ANPEP Aminopeptidase Ey, Gallus gallus

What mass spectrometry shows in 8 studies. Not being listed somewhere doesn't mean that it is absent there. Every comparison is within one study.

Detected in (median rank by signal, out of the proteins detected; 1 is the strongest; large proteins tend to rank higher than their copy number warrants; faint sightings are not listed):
  blood plasma; rank 130 of 660 (1 study)
  liver; rank 560 of 5300 (1 study)
  bursa of Fabricius (Gallus gallus with Reticuloendotheliosis virus); rank 1800 of 5600 (1 study)
  midbrain; rank 3700 of 5800 (1 study)

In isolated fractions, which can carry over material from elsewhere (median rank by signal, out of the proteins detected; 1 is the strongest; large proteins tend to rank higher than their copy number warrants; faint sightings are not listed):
  wastewater, soluble fraction (Homo sapiens with Sus scrofa with Gallus gallus with Bos taurus with Rattus norvegicus with Mus musculus); rank 100 of 620 (1 study)
  pectoralis major muscle, sarcoplasmic reticulum; rank 400 of 1700 (1 study)

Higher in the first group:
  severe necrotic enteritis vs control, in blood plasma of broiler chickens: 1.9x (n=9)

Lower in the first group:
  April vs December sampling, in 0.2 µm-filtered soluble fraction of 24-h composite wastewater from the inlets of 10 wastewater treatment plants in Catalonia: 2.7x (n=10)

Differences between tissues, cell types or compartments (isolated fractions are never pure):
  migrasomes (collagen) vs cell body, in Gallus gallus embryo cells: 3.9x higher (n=3)
  migrasomes (trypsin) vs cell body, in Gallus gallus embryo cells: 3.1x higher (n=2)